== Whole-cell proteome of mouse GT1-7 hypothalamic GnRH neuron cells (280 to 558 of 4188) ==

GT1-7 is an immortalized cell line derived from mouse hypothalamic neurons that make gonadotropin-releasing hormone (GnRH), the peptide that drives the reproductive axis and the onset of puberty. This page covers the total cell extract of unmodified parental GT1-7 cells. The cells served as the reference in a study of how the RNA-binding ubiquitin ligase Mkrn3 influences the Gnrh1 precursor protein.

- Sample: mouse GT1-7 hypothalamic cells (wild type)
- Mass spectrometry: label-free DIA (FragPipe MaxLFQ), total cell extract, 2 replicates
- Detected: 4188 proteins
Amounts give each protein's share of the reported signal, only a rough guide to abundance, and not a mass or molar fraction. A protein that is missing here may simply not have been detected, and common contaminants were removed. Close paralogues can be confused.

Large ribosomal subunit protein eL24 (Rpl24): 0.059%; Filamin-B (Flnb): 0.059%; Transmembrane protein 43 (Tmem43): 0.059%; Polyadenylate-binding protein 1 (Pabpc1): 0.058%; Large ribosomal subunit protein eL39 (Rpl39): 0.058%; rRNA 2'-O-methyltransferase fibrillarin (Fbl): 0.058%; DNA replication licensing factor MCM3 (Mcm3): 0.058%; Ras-related protein R-Ras2 (Rras2): 0.058%; Cytochrome c oxidase subunit 5B, mitochondrial (Cox5b): 0.058%; 3-hydroxyacyl-CoA dehydrogenase type-2 (Hsd17b10): 0.058%; Ras-related protein Rab-11B (Rab11b): 0.058%; Proteasome subunit alpha type-1 (Psma1): 0.057%; Dolichyl-diphosphooligosaccharide--protein glycosyltransferase subunit 2 (Rpn2): 0.057%; Thyroid hormone receptor-associated protein 3 (Thrap3): 0.057%; Heterogeneous nuclear ribonucleoprotein Q (Syncrip): 0.056%; Ubiquitin-like modifier-activating enzyme 1 (Uba1): 0.056%; Poly(rC)-binding protein 1 (Pcbp1): 0.056%; Stress-induced-phosphoprotein 1 (Stip1): 0.055%; Small ribosomal subunit protein eS27 (Rps27): 0.055%; Adenylate kinase 2, mitochondrial (Ak2): 0.055%; Annexin A5 (Anxa5): 0.055%; Large ribosomal subunit protein eL43 (Rpl37a): 0.055%; Cystatin-B (Cstb): 0.055%; Transmembrane emp24 domain-containing protein 10 (Tmed10): 0.055%; Annexin A2 (Anxa2): 0.055%; Protein disulfide-isomerase A4 (Pdia4): 0.055%; Multifunctional procollagen lysine hydroxylase and glycosyltransferase LH3 (Plod3): 0.054%; Elongation factor 1-delta (Eef1d): 0.054%; Ribosome-binding protein 1 (Rrbp1): 0.054%; Interferon-induced transmembrane protein 3 (Ifitm3): 0.054%.
Thymosin beta-10 (Tmsb10): 0.054%; DNA replication licensing factor MCM5 (Mcm5): 0.054%; CD81 antigen (Cd81): 0.054%; Delta-1-pyrroline-5-carboxylate synthase (Aldh18a1): 0.054%; Dolichyl-diphosphooligosaccharide--protein glycosyltransferase 48 kDa subunit (Ddost): 0.053%; PC4 and SFRS1-interacting protein (Psip1): 0.053%; Succinate dehydrogenase [ubiquinone] flavoprotein subunit, mitochondrial (Sdha): 0.053%; Very-long-chain enoyl-CoA reductase (Tecr): 0.053%; Very-long-chain 3-oxoacyl-CoA reductase (Hsd17b12): 0.053%; Large ribosomal subunit protein uL13 (Rpl13a): 0.053%; Basigin (Bsg): 0.052%; Small ribosomal subunit protein eS7 (Rps7): 0.052%; Trifunctional enzyme subunit alpha, mitochondrial (Hadha): 0.052%; Large ribosomal subunit protein uL2 (Rpl8): 0.052%; ATP synthase F(0) complex subunit f, mitochondrial (Atp5mf): 0.052%; Large ribosomal subunit protein uL10 (Rplp0): 0.052%; Heterogeneous nuclear ribonucleoprotein U-like protein 2 (Hnrnpul2): 0.052%; Mesencephalic astrocyte-derived neurotrophic factor (Manf): 0.052%; Ubiquitin-like FUBI-ribosomal protein eS30 fusion protein (Fau): 0.051%; Large ribosomal subunit protein eL34 (Rpl34): 0.051%; Myosin-9 (Myh9): 0.051%; Thioredoxin-related transmembrane protein 1 (Tmx1): 0.051%; Reticulon-3 (Rtn3): 0.051%; Prostaglandin E synthase 3 (Ptges3): 0.051%; Protein canopy homolog 2 (Cnpy2): 0.051%; Cytochrome b-c1 complex subunit 1, mitochondrial (Uqcrc1): 0.051%; Translocon-associated protein subunit delta (Ssr4): 0.051%; Lon protease homolog, mitochondrial (Lonp1): 0.051%; N(4)-(beta-N-acetylglucosaminyl)-L-asparaginase (Aga): 0.05%; Enoyl-CoA hydratase, mitochondrial (Echs1): 0.05%.
Histone-binding protein RBBP7 (Rbbp7): 0.05%; Large ribosomal subunit protein eL28 (Rpl28): 0.05%; Cytochrome c oxidase subunit 2 (Mtco2): 0.05%; Acyl carrier protein, mitochondrial (Ndufab1): 0.05%; ATP synthase F(0) complex subunit g, mitochondrial (Atp5mg): 0.049%; Matrin-3 (Matr3): 0.049%; Cytochrome c oxidase subunit 7C, mitochondrial (Cox7c): 0.049%; Coronin-1C (Coro1c): 0.049%; Superoxide dismutase [Mn], mitochondrial (Sod2): 0.049%; Calmodulin-1 (Calm1): 0.049%; Isocitrate dehydrogenase [NAD] subunit alpha, mitochondrial (Idh3a): 0.049%; Non-histone chromosomal protein HMG-14 (Hmgn1): 0.049%; AP-2 complex subunit alpha-2 (Ap2a2): 0.049%; Ras-related C3 botulinum toxin substrate 1 (Rac1): 0.049%; Aldo-keto reductase family 1 member B1 (Akr1b1): 0.049%; Ras-related protein Rap-1b (Rap1b): 0.049%; ATP-dependent RNA helicase DDX39A (Ddx39a): 0.049%; Far upstream element-binding protein 2 (Khsrp): 0.049%; Transformer-2 protein homolog beta (Tra2b): 0.048%; Small nuclear ribonucleoprotein G (Snrpg): 0.048%; Large ribosomal subunit protein eL33 (Rpl35a): 0.048%; ATP synthase F(0) complex subunit e, mitochondrial (Atp5me): 0.048%; RNA-binding protein Raly (Raly): 0.048%; Small ribosomal subunit protein eS26 (Rps26): 0.048%; Peroxisomal multifunctional enzyme type 2 (Hsd17b4): 0.048%; Peroxiredoxin-5, mitochondrial (Prdx5): 0.047%; Adenosine 5'-monophosphoramidase HINT1 (Hint1): 0.047%; Large ribosomal subunit protein P2 (Rplp2): 0.047%; Protein disulfide-isomerase A5 (Pdia5): 0.047%; Trifunctional enzyme subunit beta, mitochondrial (Hadhb): 0.047%.
Small ribosomal subunit protein uS4 (Rps9): 0.047%; Large ribosomal subunit protein uL14 (Rpl23): 0.047%; Succinate dehydrogenase [ubiquinone] iron-sulfur subunit, mitochondrial (Sdhb): 0.047%; Heterogeneous nuclear ribonucleoprotein D-like (Hnrnpdl): 0.047%; Small nuclear ribonucleoprotein F (Snrpf): 0.046%; Poly(rC)-binding protein 2 (Pcbp2): 0.046%; Thioredoxin domain-containing protein 12 (Txndc12): 0.046%; Sequestosome-1 (Sqstm1): 0.046%; Acyl-coenzyme A thioesterase 9, mitochondrial (Acot9): 0.046%; Catenin delta-1 (Ctnnd1): 0.046%; U1 small nuclear ribonucleoprotein 70 kDa (Snrnp70): 0.046%; NHP2-like protein 1 (Snu13): 0.045%; Transmembrane 9 superfamily member 4 (Tm9sf4): 0.045%; Phosphoenolpyruvate carboxykinase [GTP], mitochondrial (Pck2): 0.045%; S-adenosylhomocysteine hydrolase-like protein 1 (Ahcyl1): 0.045%; Monofunctional C1-tetrahydrofolate synthase, mitochondrial (Mthfd1l): 0.045%; MICOS complex subunit Mic60 (Immt): 0.045%; CDGSH iron-sulfur domain-containing protein 1 (Cisd1): 0.045%; Elongation factor Tu, mitochondrial (Tufm): 0.045%; Myosin-10 (Myh10): 0.045%; Prostaglandin G/H synthase 1 (Ptgs1): 0.045%; ATP synthase F(1) complex subunit gamma, mitochondrial (Atp5f1c): 0.044%; Pituitary tumor-transforming gene 1 protein-interacting protein (Pttg1ip): 0.044%; Cytochrome b-c1 complex subunit 2, mitochondrial (Uqcrc2): 0.044%; Lysosomal alpha-glucosidase (Gaa): 0.044%; Histone deacetylase 2 (Hdac2): 0.044%; Beta-2-microglobulin (B2m): 0.044%; 14-3-3 protein eta (Ywhah): 0.044%; Large ribosomal subunit protein uL6 (Rpl9): 0.044%; Dihydrolipoyl dehydrogenase, mitochondrial (Dld): 0.044%.
Annexin A3 (Anxa3): 0.044%; Proteasome subunit alpha type-5 (Psma5): 0.043%; Beta-hexosaminidase subunit beta (Hexb): 0.043%; A-kinase anchor protein 12 (Akap12): 0.043%; NADH dehydrogenase [ubiquinone] iron-sulfur protein 2, mitochondrial (Ndufs2): 0.043%; Spectrin alpha chain, non-erythrocytic 1 (Sptan1): 0.043%; Serine/threonine-protein phosphatase PP1-beta catalytic subunit (Ppp1cb): 0.043%; Splicing factor U2AF 35 kDa subunit (U2af1): 0.043%; ATP synthase peripheral stalk subunit F6, mitochondrial (Atp5pf): 0.043%; Pyrroline-5-carboxylate reductase 2 (Pycr2): 0.043%; Tyrosine-protein kinase Fyn (Fyn): 0.043%; Chromodomain-helicase-DNA-binding protein 4 (Chd4): 0.042%; Thioredoxin-dependent peroxide reductase, mitochondrial (Prdx3): 0.042%; Hydroxyacyl-coenzyme A dehydrogenase, mitochondrial (Hadh): 0.042%; Splicing factor U2AF 65 kDa subunit (U2af2): 0.042%; Translationally-controlled tumor protein (Tpt1): 0.042%; Hydroxymethylglutaryl-CoA lyase, mitochondrial (Hmgcl): 0.042%; Isocitrate dehydrogenase [NAD] subunit gamma 1, mitochondrial (Idh3g): 0.042%; Nucleobindin-1 (Nucb1): 0.042%; Catenin alpha-1 (Ctnna1): 0.042%; Guanine nucleotide-binding protein G(i) subunit alpha-2 (Gnai2): 0.042%; ATP-dependent RNA helicase DHX15 (Dhx15): 0.042%; Profilin-1 (Pfn1): 0.041%; Large ribosomal subunit protein eL36 (Rpl36): 0.041%; Sphingosine-1-phosphate lyase 1 (Sgpl1): 0.041%; Proteasome subunit alpha type-3 (Psma3): 0.041%; Large ribosomal subunit protein eL29 (Rpl29): 0.04%; N-acetylglucosamine-6-sulfatase (Gns): 0.04%; CD9 antigen (Cd9): 0.04%; Cytochrome b-c1 complex subunit 6, mitochondrial (Uqcrh): 0.04%.
RNA-binding protein 39 (Rbm39): 0.04%; Mitotic checkpoint protein BUB3 (Bub3): 0.04%; Legumain (Lgmn): 0.04%; UDP-glucose:glycoprotein glucosyltransferase 1 (Uggt1): 0.04%; Cytochrome c oxidase subunit NDUFA4 (Ndufa4): 0.04%; Sterol carrier protein 2 (Scp2): 0.039%; Acid ceramidase (Asah1): 0.039%; KICSTOR complex protein SZT2 (Szt2): 0.039%; NADPH--cytochrome P450 reductase (Por): 0.039%; Histone-binding protein RBBP4 (Rbbp4): 0.039%; SAP domain-containing ribonucleoprotein (Sarnp): 0.039%; Protein SET (Set): 0.038%; Vesicle-associated membrane protein-associated protein B (Vapb): 0.038%; Proteasome subunit beta type-4 (Psmb4): 0.038%; Rho GDP-dissociation inhibitor 1 (Arhgdia): 0.038%; ATP-dependent RNA helicase DDX3X (Ddx3x): 0.038%; Heterogeneous nuclear ribonucleoprotein A0 (Hnrnpa0): 0.038%; Tubulin beta-4B chain (Tubb4b): 0.038%; Pyruvate carboxylase, mitochondrial (Pc): 0.038%; Eukaryotic translation initiation factor 4 gamma 1 (Eif4g1): 0.038%; Membrane-associated progesterone receptor component 2 (Pgrmc2): 0.038%; Ras-related protein Rab-5C (Rab5c): 0.037%; Protein transport protein Sec61 subunit alpha isoform 1 (Sec61a1): 0.037%; Chromobox protein homolog 5 (Cbx5): 0.037%; Nucleolar RNA helicase 2 (Ddx21): 0.037%; Phosphatidylethanolamine-binding protein 1 (Pebp1): 0.037%; F-actin-capping protein subunit beta (Capzb): 0.037%; Small ribosomal subunit protein eS28 (Rps28): 0.037%; Acetyl-CoA acetyltransferase, mitochondrial (Acat1): 0.037%; Small ribosomal subunit protein uS19 (Rps15): 0.037%.
Small ribosomal subunit protein eS24 (Rps24): 0.037%; Adenosylhomocysteinase (Ahcy): 0.037%; Ubiquitin-like protein 4A (Ubl4a): 0.037%; Renin receptor (Atp6ap2): 0.037%; Sorting nexin-3 (Snx3): 0.037%; Arfaptin-1 (Arfip1): 0.037%; Ras GTPase-activating protein-binding protein 1 (G3bp1): 0.037%; Heterochromatin protein 1-binding protein 3 (Hp1bp3): 0.037%; Replication factor C subunit 1 (Rfc1): 0.036%; Myb-binding protein 1A (Mybbp1a): 0.036%; Casein kinase II subunit alpha (Csnk2a1): 0.036%; Elongation factor 1-beta (Eef1b): 0.036%; Vinculin (Vcl): 0.036%; Acyl-CoA-binding protein (Dbi): 0.036%; Proteasome subunit alpha type-6 (Psma6): 0.036%; Interleukin enhancer-binding factor 2 (Ilf2): 0.036%; Heterogeneous nuclear ribonucleoprotein H (Hnrnph1): 0.036%; Protein FAM162A (Fam162a): 0.036%; Catenin beta-1 (Ctnnb1): 0.036%; Proteasome subunit beta type-6 (Psmb6): 0.036%; Thioredoxin (Txn): 0.036%; Ferritin heavy chain (Fth1): 0.035%; Long-chain specific acyl-CoA dehydrogenase, mitochondrial (Acadl): 0.035%; Chromosome transmission fidelity protein 18 homolog (Chtf18): 0.035%; Large ribosomal subunit protein eL42 (Rpl36a): 0.035%; Serine/threonine-protein phosphatase PP1-alpha catalytic subunit (Ppp1ca): 0.035%; Large ribosomal subunit protein eL19 (Rpl19): 0.035%; V-type proton ATPase catalytic subunit A (Atp6v1a): 0.035%; Eukaryotic translation initiation factor 3 subunit H (Eif3h): 0.034%; Protein disulfide-isomerase TMX3 (Tmx3): 0.034%.
Splicing factor 3B subunit 3 (Sf3b3): 0.034%; Bcl-2-associated transcription factor 1 (Bclaf1): 0.034%; Heat shock protein 75 kDa, mitochondrial (Trap1): 0.034%; Mitochondrial import inner membrane translocase subunit Tim8 A (Timm8a1): 0.034%; Cellular tumor antigen p53 (Tp53): 0.034%; Succinyl-CoA:3-ketoacid coenzyme A transferase 1, mitochondrial (Oxct1): 0.034%; Microtubule-associated protein 4 (Map4): 0.034%; Nuclear factor of activated T-cells 5 (Nfat5): 0.034%; Probable ATP-dependent RNA helicase DDX17 (Ddx17): 0.034%; WD repeat-containing protein 5 (Wdr5): 0.034%; Mitochondrial import receptor subunit TOM70 (Tomm70): 0.034%; Proteasome subunit alpha type-7 (Psma7): 0.034%; Procollagen galactosyltransferase 1 (Colgalt1): 0.034%; GrpE protein homolog 1, mitochondrial (Grpel1): 0.033%; Mitochondrial carrier homolog 2 (Mtch2): 0.033%; Band 4.1-like protein 2 (Epb41l2): 0.033%; Phosphoserine aminotransferase (Psat1): 0.033%; T-complex protein 1 subunit epsilon (Cct5): 0.033%; AP-2 complex subunit mu (Ap2m1): 0.033%; Myelin expression factor 2 (Myef2): 0.033%; Translocation protein SEC62 (Sec62): 0.033%; Ras-related protein Rab-18 (Rab18): 0.033%; Complement component 1 Q subcomponent-binding protein, mitochondrial (C1qbp): 0.033%; Nucleosome assembly protein 1-like 1 (Nap1l1): 0.033%; U1 small nuclear ribonucleoprotein A (Snrpa): 0.033%; Fumarate hydratase, mitochondrial (Fh): 0.033%; Adenosine kinase (Adk): 0.033%; Serine/threonine-protein phosphatase 2A 65 kDa regulatory subunit A alpha isoform (Ppp2r1a): 0.033%; Transcription intermediary factor 1-beta (Trim28): 0.033%; Peptidyl-prolyl cis-trans isomerase FKBP2 (Fkbp2): 0.033%.
Cadherin-11 (Cdh11): 0.033%; Cytochrome c1, heme protein, mitochondrial (Cyc1): 0.032%; Glutathione S-transferase P 1 (Gstp1): 0.032%; 26S proteasome non-ATPase regulatory subunit 13 (Psmd13): 0.032%; SWI/SNF-related matrix-associated actin-dependent regulator of chromatin subfamily A member 5 (Smarca5): 0.032%; Persulfide dioxygenase ETHE1, mitochondrial (Ethe1): 0.032%; Protein S100-A6 (S100a6): 0.032%; V-type proton ATPase subunit B, brain isoform (Atp6v1b2): 0.032%; Cell division control protein 42 homolog (Cdc42): 0.032%; Guanine nucleotide-binding protein G(I)/G(S)/G(O) subunit gamma-5 (Gng5): 0.032%; Nucleoprotein TPR (Tpr): 0.032%; Reticulocalbin-1 (Rcn1): 0.032%; Proteasome subunit beta type-1 (Psmb1): 0.032%; LRP chaperone MESD (Mesd): 0.032%; Acyl-coenzyme A thioesterase 13 (Acot13): 0.032%; Nucleolar and coiled-body phosphoprotein 1 (Nolc1): 0.032%; Neutral cholesterol ester hydrolase 1 (Nceh1): 0.032%; Kin of IRRE-like protein 1 (Kirrel1): 0.032%; Ribose-phosphate pyrophosphokinase 1 (Prps1): 0.032%; Core histone macro-H2A.1 (Macroh2a1): 0.032%; V-type proton ATPase subunit d 1 (Atp6v0d1): 0.032%; Myristoylated alanine-rich C-kinase substrate (Marcks): 0.031%; DnaJ homolog subfamily B member 11 (Dnajb11): 0.031%; Vacuolar protein sorting-associated protein 35 (Vps35): 0.031%; T-complex protein 1 subunit zeta (Cct6a): 0.031%; 116 kDa U5 small nuclear ribonucleoprotein component (Eftud2): 0.031%; Transducin beta-like protein 2 (Tbl2): 0.031%; Medium-chain specific acyl-CoA dehydrogenase, mitochondrial (Acadm): 0.031%; Ragulator complex protein LAMTOR5 (Lamtor5): 0.031%; Large ribosomal subunit protein eL31 (Rpl31): 0.031%.
Phosphatidylinositol-3-phosphatase SAC1 (Sacm1l): 0.031%; Peroxisomal biogenesis factor 3 (Pex3): 0.031%; Eukaryotic initiation factor 4A-III (Eif4a3): 0.031%; Clathrin light chain B (Cltb): 0.031%; Deoxynucleoside triphosphate triphosphohydrolase SAMHD1 (Samhd1): 0.031%; E3 SUMO-protein ligase RanBP2 (Ranbp2): 0.031%; Rab GDP dissociation inhibitor alpha (Gdi1): 0.031%; Glutamine amidotransferase-like class 1 domain-containing protein 3, mitochondrial (Gatd3): 0.03%; Major prion protein (Prnp): 0.03%.